# Ccpg1 (Cell cycle progression 1) in Rattus norvegicus [D4AE99]

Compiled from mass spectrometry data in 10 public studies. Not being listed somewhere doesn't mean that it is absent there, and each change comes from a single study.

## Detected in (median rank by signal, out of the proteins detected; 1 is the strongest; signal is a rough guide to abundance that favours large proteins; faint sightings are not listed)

* heart  #2300 of 6500 (2 studies, 2200 to 2300)
* left ventricle  #2500 of 5400 (1 study)
* right ventricle  #2700 of 5300 (1 study)
* right atrium  #3000 of 5700 (1 study)
* left atrium  #3200 of 5600 (1 study)
* prostate  #2700 of 3900 (1 study)
* bone marrow mesenchymal stromal cells  #3900 of 7300 (1 study)
* cardiomyocytes  #3400 of 5500 (1 study)
* glomerulus  #3800 of 6200 (1 study)

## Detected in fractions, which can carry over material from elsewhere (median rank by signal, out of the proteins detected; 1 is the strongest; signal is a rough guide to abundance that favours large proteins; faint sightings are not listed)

* L6 myoblasts, membranes  #1900 of 6200 (1 study)

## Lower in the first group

* rat INS-1E insulinoma cells; thapsigargin 200 nM (4 h) vs untreated: 1.7-fold (n=2)
* rat INS-1E insulinoma cells; thapsigargin 200 nM (16 h) vs untreated: 2.2-fold (n=2)
* rat INS-1E insulinoma cells; thapsigargin 200 nM (24 h) vs untreated: 1.8-fold (n=2)

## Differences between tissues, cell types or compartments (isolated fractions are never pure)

* heart tissue of rats; left atrium vs left ventricle: 1.8-fold lower (n=3)

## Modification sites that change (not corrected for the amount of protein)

* S183 phosphorylation (D4AE99): differentiated rat L6 myotubes; hyperosmotic stress vs untreated: 1.8-fold lower (n=3)
* S185 phosphorylation (D4AE99): differentiated rat L6 myotubes; hyperosmotic stress vs untreated: 1.8-fold lower (n=3)